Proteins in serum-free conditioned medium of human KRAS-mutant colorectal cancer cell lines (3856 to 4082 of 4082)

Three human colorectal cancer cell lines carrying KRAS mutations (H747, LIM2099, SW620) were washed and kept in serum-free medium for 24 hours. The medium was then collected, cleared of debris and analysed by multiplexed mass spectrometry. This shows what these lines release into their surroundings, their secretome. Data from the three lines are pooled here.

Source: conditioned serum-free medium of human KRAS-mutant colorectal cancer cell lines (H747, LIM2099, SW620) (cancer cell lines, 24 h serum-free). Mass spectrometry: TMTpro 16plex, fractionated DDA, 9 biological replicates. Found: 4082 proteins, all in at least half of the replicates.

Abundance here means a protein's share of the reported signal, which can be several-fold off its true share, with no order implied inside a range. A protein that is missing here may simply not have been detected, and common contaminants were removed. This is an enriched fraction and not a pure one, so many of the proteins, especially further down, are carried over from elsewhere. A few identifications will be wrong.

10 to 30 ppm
- ABI2, Abl interactor 2: known location: cytoplasm and nucleus
- APLP1, Amyloid beta precursor like protein 1: known location: cell membrane and cytoplasm
- C1RL, Complement C1r subcomponent-like protein: known location: secreted
- MT-CO2, Cytochrome c oxidase subunit 2: known location: mitochondrion
- NDUFA5, NADH dehydrogenase [ubiquinone] 1 alpha subcomplex subunit 5: known location: mitochondrion
- PCID2, PCI domain-containing protein 2: known location: cytoplasm and nucleus
- POLR2F, DNA-directed RNA polymerases I, II, and III subunit RPABC2: known location: nucleus and nucleolus
- RTN1, Reticulon-1: known location: endoplasmic reticulum and Golgi
- SKIC2, Superkiller complex protein 2: known location: nucleus and cytoplasm
- ZNG1B, Zinc-regulated GTPase metalloprotein activator 1B: known location: nucleus

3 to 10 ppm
- AATF, Protein AATF: known location: nucleus and nucleolus
- ACAP2, Arf-GAP with coiled-coil, ANK repeat and PH domain-containing protein 2: known location: cell membrane and endosome membrane
- ACTA1, Actin, alpha skeletal muscle: known location: cytoplasm and cytoskeleton
- ADAM12, Disintegrin and metalloproteinase domain-containing protein 12: known location: cell membrane and secreted
- ADD2, Beta-adducin: known location: cytoplasm and cytoskeleton
- AKR1C4, Aldo-keto reductase family 1 member C4: known location: cytoplasm and cytosol
- ALDH1B1, Aldehyde dehydrogenase X, mitochondrial: known location: mitochondrion
- ALMS1, Centrosome-associated protein ALMS1: known location: cytoplasm and cytoskeleton
- AMDHD2, N-acetylglucosamine-6-phosphate deacetylase
- ANK3, Ankyrin-3: known location: cytoplasm and cytoskeleton
- ANKHD1, Ankyrin repeat and KH domain-containing protein 1: known location: cytoplasm
- APOBEC3G, DNA dC->dU-editing enzyme APOBEC-3G: known location: cytoplasm and nucleus
- APPL1, DCC-interacting protein 13-alpha: known location: early endosome membrane and nucleus
- ARHGEF35, Rho guanine nucleotide exchange factor 35
- ARL1, ADP-ribosylation factor-like protein 1: known location: Golgi and membrane
- ASRGL1, Isoaspartyl peptidase/L-asparaginase: known location: cytoplasm
- ATAD3B, ATPase family AAA domain-containing protein 3B: known location: mitochondrion
- ATG7, Ubiquitin-like modifier-activating enzyme ATG7: known location: cytoplasm and preautophagosomal structure
- ATL2, Atlastin-2: known location: endoplasmic reticulum
- ATPAF1, ATP synthase mitochondrial F1 complex assembly factor 1: known location: mitochondrion
- ATR, Serine/threonine-protein kinase ATR: known location: nucleus and chromosome
- AVEN, Cell death regulator Aven: known location: endomembrane system
- BRD9, Bromodomain-containing protein 9: known location: nucleus
- C1orf174, UPF0688 protein C1orf174: known location: nucleus
- CALCOCO2, Calcium-binding and coiled-coil domain-containing protein 2: known location: cytoplasm and perinuclear region
- CASP6, Caspase-6: known location: cytoplasm and nucleus
- CASTOR2, Cytosolic arginine sensor for mTORC1 subunit 2: known location: cytoplasm and cytosol
- CCDC97, Coiled-coil domain-containing protein 97: known location: nucleus
- CDC42EP1, Cdc42 effector protein 1: known location: endomembrane system and cytoplasm
- CDK5, Cyclin-dependent kinase 5: known location: cytoplasm and nucleus
- CDKN2C, Cyclin-dependent kinase 4 inhibitor C
- CHCHD2P9, Putative coiled-coil-helix-coiled-coil-helix domain-containing protein CHCHD2P9, mitochondrial: known location: mitochondrion
- CHMP4C, Charged multivesicular body protein 4c: known location: cytoplasm and cytosol
- CLIC5, Chloride intracellular channel protein 5: known location: cytoplasm and cytoskeleton
- CLPP, ATP-dependent Clp protease proteolytic subunit, mitochondrial: known location: mitochondrion
- CMC1, COX assembly mitochondrial protein homolog: known location: mitochondrion
- CNTNAP3B, Contactin-associated protein-like 3B: known location: membrane
- COG1, Conserved oligomeric Golgi complex subunit 1: known location: Golgi
- COG2, Conserved oligomeric Golgi complex subunit 2: known location: Golgi
- COL22A1, Collagen alpha-1(XXII) chain: known location: secreted and extracellular space
- COL4A6, Collagen alpha-6(IV) chain: known location: secreted and extracellular space
- CP, Ceruloplasmin: known location: secreted
- CPNE2, Copine-2: known location: cytoplasm and nucleus
- CROCC2, Ciliary rootlet coiled-coil protein 2
- CROT, Peroxisomal carnitine O-octanoyltransferase: known location: peroxisome
- DCP1A, mRNA-decapping enzyme 1A: known location: cytoplasm and p-body
- DICER1, Endoribonuclease Dicer: known location: cytoplasm and perinuclear region
- DNAJC17, DnaJ homolog subfamily C member 17: known location: cytoplasm and nucleus
- DNM1, Dynamin-1: known location: cell membrane and membrane
- DOCK1, Dedicator of cytokinesis protein 1: known location: cytoplasm and membrane
- DOCK10, Dedicator of cytokinesis protein 10: known location: nucleus and cytoplasm
- DPCD, Protein DPCD
- DPH2, 2-(3-amino-3-carboxypropyl)histidine synthase subunit 2
- EIF4EBP2, Eukaryotic translation initiation factor 4E-binding protein 2: known location: cytoplasm and nucleus
- ENOSF1, Mitochondrial enolase superfamily member 1: known location: mitochondrion
- ENSEMBL:ENSBTAP00000031900, (Bos taurus) 121 kDa protein
- ERBB2, Receptor tyrosine-protein kinase erbB-2: known location: cell membrane and cell projection
- ESAM, Endothelial cell-selective adhesion molecule: known location: cell junction and adherens junction
- EXOC8, Exocyst complex component 8: known location: cytoplasm and perinuclear region
- FAM118B, Protein FAM118B: known location: nucleus and cajal body
- FBXW11, F-box/WD repeat-containing protein 11: known location: cytoplasm and nucleus
- FCHO2, F-BAR domain only protein 2: known location: membrane and clathrin-coated pit
- FDX2, Ferredoxin-2, mitochondrial: known location: mitochondrion
- FGF19, Fibroblast growth factor 19: known location: secreted
- FKBP8, Peptidyl-prolyl cis-trans isomerase FKBP8: known location: mitochondrion
- FLAD1, FAD synthase: known location: mitochondrion and cytoplasm
- FOSL1, Fos-related antigen 1: known location: nucleus
- FYCO1, FYVE and coiled-coil domain-containing protein 1: known location: cytoplasmic vesicle and autophagosome
- GATM, Glycine amidinotransferase, mitochondrial: known location: mitochondrion and cytoplasm
- GNG11, Guanine nucleotide-binding protein G(I)/G(S)/G(O) subunit gamma-11: known location: cell membrane
- GPNMB, Transmembrane glycoprotein NMB: known location: cell membrane and melanosome membrane
- GSDMA, Gasdermin-A: known location: cytoplasm and perinuclear region
- GSDME, Gasdermin-E: known location: cell membrane and cytoplasm
- GSK3B, Glycogen synthase kinase-3 beta: known location: cytoplasm and nucleus
- GSTM4, Glutathione S-transferase Mu 4: known location: cytoplasm
- GTF2B, Transcription initiation factor IIB: known location: nucleus and chromosome
- GTF2H1, General transcription factor IIH subunit 1: known location: nucleus
- HDAC3, Histone deacetylase 3: known location: nucleus and chromosome
- HDDC3, Guanosine-3',5'-bis(diphosphate) 3'-pyrophosphohydrolase MESH1
- HECTD1, E3 ubiquitin-protein ligase HECTD1
- HGH1, Protein HGH1 homolog
- HLCS, Biotin--protein ligase: known location: cytoplasm and mitochondrion
- ICA1, Islet cell autoantigen 1: known location: cytoplasm and cytosol
- IDH3A, Isocitrate dehydrogenase [NAD] subunit alpha, mitochondrial: known location: mitochondrion
- IFIT1, Antiviral innate immune response effector IFIT1: known location: cytoplasm
- INTS9, Integrator complex subunit 9: known location: nucleus and cytoplasm
- IQCA1, Dynein regulatory complex protein 11: known location: cytoplasm and cytoskeleton
- IVD, Isovaleryl-CoA dehydrogenase, mitochondrial: known location: mitochondrion
- KANK2, KN motif and ankyrin repeat domain-containing protein 2: known location: cytoplasm and mitochondrion
- KIAA1671, Uncharacterized protein KIAA1671
- KLF5, Krueppel-like factor 5: known location: nucleus
- KRAS, GTPase KRas: known location: cell membrane and endomembrane system
- KYAT1, Kynurenine--oxoglutarate transaminase 1: known location: cytoplasm and cytosol
- LIN9, Protein lin-9 homolog: known location: nucleus and nucleoplasm
- LRWD1, Leucine-rich repeat and WD repeat-containing protein 1: known location: nucleus and chromosome
- LSG1, Large subunit GTPase 1 homolog: known location: cytoplasm and endoplasmic reticulum
- MAGEA10, Melanoma-associated antigen 10: known location: nucleus
- MAGED1, Melanoma-associated antigen D1: known location: cytoplasm and cell membrane
- MAGOH, Protein mago nashi homolog: known location: nucleus and cytoplasm
- MAN2A2, Alpha-mannosidase 2x: known location: Golgi
- MAPK8, Mitogen-activated protein kinase 8: known location: cytoplasm and nucleus
- MAPRE3, Microtubule-associated protein RP/EB family member 3: known location: cytoplasm and cytoskeleton
- MED1, Mediator of RNA polymerase II transcription subunit 1: known location: nucleus
- METTL14, N(6)-adenosine-methyltransferase non-catalytic subunit METTL14: known location: nucleus
- MICAL3, [F-actin]-monooxygenase MICAL3: known location: cytoplasm and cell cortex
- MRFAP1, MORF4 family-associated protein 1: known location: nucleus and cytoplasm
- MRPL54, Large ribosomal subunit protein mL54: known location: mitochondrion
- MRPS27, Small ribosomal subunit protein mS27: known location: cytoplasm and mitochondrion
- MUC4, Mucin-4: known location: cell membrane and secreted
- MVB12B, Multivesicular body subunit 12B: known location: endosome and late endosome membrane
- MVK, Mevalonate kinase: known location: cytoplasm and peroxisome
- NAA20, N-alpha-acetyltransferase 20: known location: cytoplasm and nucleus
- NAA40, N-alpha-acetyltransferase 40: known location: cytoplasm and nucleus
- NCOR1, Nuclear receptor corepressor 1: known location: nucleus
- NFIC, Nuclear factor 1 C-type: known location: nucleus
- NGDN, Neuroguidin: known location: nucleus and nucleolus
- NOB1, RNA-binding protein NOB1: known location: nucleus
- NOMO2, BOS complex subunit NOMO2: known location: endoplasmic reticulum
- NPR3, Atrial natriuretic peptide receptor 3: known location: cell membrane
- NSDHL, Sterol-4-alpha-carboxylate 3-dehydrogenase, decarboxylating: known location: endoplasmic reticulum and lipid droplet
- NTM, Neurotrimin: known location: cell membrane
- NUP133, Nuclear pore complex protein Nup133: known location: nucleus and nuclear pore complex
- OSBPL1A, Oxysterol-binding protein-related protein 1: known location: late endosome
- P3H4, Endoplasmic reticulum protein SC65: known location: endoplasmic reticulum
- PARN, Poly(A)-specific ribonuclease PARN: known location: nucleus and cytoplasm
- PCCB, Propionyl-CoA carboxylase beta chain, mitochondrial: known location: mitochondrion
- PCDH9, Protocadherin-9: known location: cell membrane
- PCDHB3, Protocadherin beta-3: known location: cell membrane
- PIK3R2, Phosphatidylinositol 3-kinase regulatory subunit beta
- PKP1, Plakophilin-1: known location: cell junction and desmosome
- PLEC, Plectin: known location: cytoplasm and cytoskeleton
- POLD4, DNA polymerase delta subunit 4: known location: nucleus
- POLR2M, DNA-directed RNA polymerase II subunit GRINL1A, isoforms 4/5
- POTEJ, POTE ankyrin domain family member J
- PPIAL4C, Peptidyl-prolyl cis-trans isomerase A-like 4C: known location: cytoplasm
- PPIP5K2, Inositol hexakisphosphate and diphosphoinositol-pentakisphosphate kinase 2: known location: cytoplasm and cytosol
- PPP3CC, Serine/threonine-protein phosphatase 2B catalytic subunit gamma isoform: known location: mitochondrion
- PPP4R3B, Serine/threonine-protein phosphatase 4 regulatory subunit 3B: known location: cytoplasm and cytoskeleton
- PRKCA, Protein kinase C alpha type: known location: cytoplasm and cell membrane
- PRPF39, Pre-mRNA-processing factor 39: known location: nucleus
- PSG4, Pregnancy-specific beta-1-glycoprotein 4: known location: secreted
- PSG5, Pregnancy-specific beta-1-glycoprotein 5: known location: secreted
- PTPRD, Receptor-type tyrosine-protein phosphatase delta: known location: membrane
- PTPRU, Receptor-type tyrosine-protein phosphatase U: known location: cell junction and cell membrane
- PYGM, Glycogen phosphorylase, muscle form
- QKI, KH domain-containing RNA-binding protein QKI: known location: nucleus and cytoplasm
- QRICH1, Transcriptional regulator QRICH1: known location: nucleus and cytoplasm
- RAB3D, Ras-related protein Rab-3D: known location: cell membrane
- RAB4A, Ras-related protein Rab-4A: known location: membrane and cytoplasm
- RAP2C, Ras-related protein Rap-2c: known location: cytoplasm and recycling endosome membrane
- RBM12B, RNA-binding protein 12B
- RBM4, RNA-binding protein 4: known location: nucleus and nucleolus
- RBM4B, RNA-binding protein 4B: known location: nucleus and nucleolus
- RBM6, RNA-binding protein 6: known location: nucleus
- RBP1, Retinol-binding protein 1: known location: cytoplasm and lipid droplet
- REEP6, Receptor expression-enhancing protein 6: known location: endoplasmic reticulum and cytoplasmic vesicle
- RFC2, Replication factor C subunit 2: known location: nucleus
- RHOC, Rho-related GTP-binding protein RhoC: known location: cell membrane and cleavage furrow
- RIGI, Antiviral innate immune response receptor RIG-I: known location: cytoplasm and cell projection
- RIMOC1, RAB7A-interacting MON1-CCZ1 complex subunit 1: known location: cytoplasm and cytosol
- RING1, E3 ubiquitin-protein ligase RING1: known location: nucleus
- RMND5A, E3 ubiquitin-protein transferase RMND5A: known location: nucleus and nucleoplasm
- RNASEH2C, Ribonuclease H2 subunit C: known location: nucleus
- RPP25, Ribonuclease P protein subunit p25: known location: nucleus and nucleolus
- RTN4R, Reticulon-4 receptor: known location: cell membrane and membrane raft
- RXYLT1, Ribitol-5-phosphate xylosyltransferase 1: known location: Golgi
- SCAF1, Splicing factor, arginine/serine-rich 19: known location: nucleus
- SCOC, Short coiled-coil protein: known location: Golgi and cytoplasm
- SCRN3, Secernin-3
- SEPTIN6, Septin-6: known location: cytoplasm and cytoskeleton
- SH2D4A, SH2 domain-containing protein 4A: known location: cytoplasm
- SH3BP1, SH3 domain-binding protein 1: known location: cell projection and cell junction
- SPOCK3, Testican-3: known location: secreted and extracellular space
- SPRY4, Protein sprouty homolog 4: known location: cytoplasm and cell projection
- SRCAP, Helicase SRCAP: known location: nucleus
- SSH3, Protein phosphatase Slingshot homolog 3: known location: cytoplasm and cytoskeleton
- ST3GAL6, Type 2 lactosamine alpha-2,3-sialyltransferase: known location: Golgi
- STAT5B, Signal transducer and activator of transcription 5B: known location: cytoplasm and nucleus
- STK38L, Serine/threonine-protein kinase 38-like: known location: cytoplasm and cytoskeleton
- STX8, Syntaxin-8: known location: membrane
- SYNPO, Synaptopodin: known location: cytoplasm and cytoskeleton
- TAF9, Transcription initiation factor TFIID subunit 9: known location: nucleus
- TAGLN3, Transgelin-3
- TBC1D2, TBC1 domain family member 2A: known location: cytoplasm and cytoplasmic vesicle
- THUMPD3, tRNA (guanine(6)-N(2))-methyltransferase THUMP3: known location: cytoplasm
- TLN2, Talin-2: known location: cytoplasm and cell junction
- TM9SF2, Transmembrane 9 superfamily member 2: known location: endosome membrane and Golgi
- TMED4, Transmembrane emp24 domain-containing protein 4: known location: endoplasmic reticulum
- TMED9, Transmembrane emp24 domain-containing protein 9: known location: endoplasmic reticulum and Golgi
- TNPO2, Transportin-2: known location: cytoplasm and nucleus
- TOE1, Target of EGR1 protein 1: known location: nucleus and nucleolus
- TPRKB, EKC/KEOPS complex subunit TPRKB: known location: cytoplasm and cytosol
- TRAPPC2L, Trafficking protein particle complex subunit 2-like protein: known location: cytoplasm and perinuclear region
- TRIP11, Thyroid receptor-interacting protein 11: known location: Golgi and cytoplasm
- TRMT5, tRNA (guanine(37)-N(1))-methyltransferase: known location: mitochondrion and nucleus
- TUBGCP2, Gamma-tubulin complex component 2: known location: cytoplasm and cytoskeleton
- UBE2G2, Ubiquitin-conjugating enzyme E2 G2: known location: endoplasmic reticulum and lipid droplet
- UBE3C, Ubiquitin-protein ligase E3C
- UQCRC1, Cytochrome b-c1 complex subunit 1, mitochondrial: known location: mitochondrion
- VAMP2, Vesicle-associated membrane protein 2: known location: cytoplasmic vesicle and secretory vesicle
- VIPR1, Vasoactive intestinal polypeptide receptor 1: known location: cell membrane
- WASHC2C, WASH complex subunit 2C: known location: early endosome membrane and cell membrane
- WDR91, WD repeat-containing protein 91: known location: early endosome membrane and late endosome membrane
- WRAP53, Telomerase Cajal body protein 1: known location: nucleus and cajal body
- WWP2, NEDD4-like E3 ubiquitin-protein ligase WWP2: known location: nucleus
- XXYLT1, Xyloside xylosyltransferase 1: known location: endoplasmic reticulum
- YES1, Tyrosine-protein kinase Yes: known location: cell membrane and cytoplasm
- YPEL5, Protein yippee-like 5: known location: nucleus and cytoplasm
- ZFYVE19, Abscission/NoCut checkpoint regulator: known location: cytoplasm and cytoskeleton

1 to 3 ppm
- CELF1, CUGBP Elav-like family member 1: known location: nucleus and cytoplasm
- EHD3, EH domain-containing protein 3: known location: recycling endosome membrane and cell membrane
- EPHA5, Ephrin type-A receptor 5: known location: cell membrane and cell projection
- GSPT2, Eukaryotic peptide chain release factor GTP-binding subunit ERF3B: known location: cytoplasm
- RPP40, Ribonuclease P protein subunit p40: known location: nucleus and nucleolus
- SLC19A1, Reduced folate transporter: known location: cell membrane and apical cell membrane
- TUBA8, Tubulin alpha-8 chain: known location: cytoplasm and cytoskeleton

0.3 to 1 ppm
- MT1A, Metallothionein-1A